**Sus scrofa A0A480TD90, Histone H4**

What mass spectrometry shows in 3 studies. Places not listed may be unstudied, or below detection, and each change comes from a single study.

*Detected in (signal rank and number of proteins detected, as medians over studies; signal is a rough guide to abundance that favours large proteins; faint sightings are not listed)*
- oocytes — #9 of 1700 (1 study)
- pituitary gland — #220 of 6400 (1 study)
- sperm — #380 of 1300 (1 study)